Title: Proteins labelled by an engineered ZDHHC20 (Y181G) with a palmitate analogue probe in mouse PDA530 Met pancreatic cancer cells

ZDHHC20 is a palmitoyl transferase that attaches fatty acids to cysteines of its substrate proteins, and it has been implicated in the outgrowth of metastatic pancreatic cancer cells. Mouse pancreatic cancer cells derived from a liver metastasis were made to overexpress either normal ZDHHC20 or a Y181G mutant whose enlarged lipid-binding pocket accepts a bulky synthetic palmitate analogue (C18-Bz). Both lines were fed the probe, probe-tagged proteins were clicked to biotin and captured on NeutrAvidin beads, and the thioester-linked proteins were released with hydroxylamine. Proteins enriched with the mutant enzyme are candidate direct ZDHHC20 substrates.

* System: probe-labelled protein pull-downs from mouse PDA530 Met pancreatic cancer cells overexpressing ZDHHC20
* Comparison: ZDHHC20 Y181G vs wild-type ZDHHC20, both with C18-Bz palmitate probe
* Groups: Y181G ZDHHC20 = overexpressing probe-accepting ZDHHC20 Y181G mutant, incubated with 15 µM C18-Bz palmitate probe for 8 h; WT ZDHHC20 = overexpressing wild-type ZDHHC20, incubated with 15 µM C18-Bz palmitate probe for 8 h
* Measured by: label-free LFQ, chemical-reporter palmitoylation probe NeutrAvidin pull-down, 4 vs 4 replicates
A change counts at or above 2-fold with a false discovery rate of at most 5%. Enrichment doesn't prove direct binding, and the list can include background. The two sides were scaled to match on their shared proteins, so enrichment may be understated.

Of 856 proteins compared, 46 were enriched.

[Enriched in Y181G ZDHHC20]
* Zdhhc20: 120-fold, 4/4 agree
* Scamp3: 7.5-fold, 4/4 agree
* Lsr: 6.8-fold, 4/4 agree
* Ncam1: 3.7-fold, 4/4 agree
* Cav2: 3.7-fold, 4/4 agree
* Rtn4: 3.3-fold, 4/4 agree
* Golga7: 3-fold, 4/4 agree
* Rpl27: 2.9-fold, 4/4 agree
* Gprc5a: 2.7-fold, 4/4 agree
* Lgals4: 2.7-fold, 4/4 agree
* Rpl39: 2.5-fold, 4/4 agree
* Tmx2: 2.4-fold, 4/4 agree
* Rps24: 2.4-fold, 4/4 agree
* Rpl36a: 2.2-fold, 4/4 agree
* Gsta1/Gsta2: 2.1-fold, 4/4 agree
* Fau: 2-fold, 3/3 agree

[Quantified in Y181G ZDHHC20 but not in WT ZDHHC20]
* Myadm: 4/4 replicates
* Scamp2: 4/4 replicates
* Vamp3/Vamp2: 4/4 replicates
* Slc38a2: 4/4 replicates
* Marveld1: 4/4 replicates
* Cd151: 4/4 replicates
* Tspan15: 4/4 replicates
* Tspan7: 4/4 replicates
* Mlec: 4/4 replicates
* Serinc1: 4/4 replicates
* Gpr39: 4/4 replicates
* Vamp7: 4/4 replicates
* Vamp5: 4/4 replicates
* Dnajc5: 4/4 replicates
* Tmem63a: 4/4 replicates
* Psen1: 4/4 replicates
* Ifitm2: 4/4 replicates
* Ap1ar: 4/4 replicates
* Tigit: 4/4 replicates
* Vamp4: 4/4 replicates
* Abcc3: 4/4 replicates
* Cd9: 4/4 replicates
* Plscr3: 4/4 replicates
* Scamp1: 4/4 replicates
* Stx8: 4/4 replicates
* Lamtor1: 4/4 replicates
* Xxylt1: 4/4 replicates
* Scamp4: 4/4 replicates
* Stx7: 4/4 replicates
* Rer1: 4/4 replicates

ZDHHC20 itself ranks first, as expected, because DHHC enzymes carry the lipid on their own active-site cysteine as an intermediate. Many of the other enriched proteins are membrane proteins of types often reported as palmitoylated, including tetraspanins (CD151, TSPAN7, TSPAN15), SNAREs (VAMP3, VAMP5, VAMP7, STX7), SCAMP2 and SCAMP3, and caveolin-2. Several ribosomal proteins of both subunits show only modest enrichment and may reflect nonspecific background on the beads.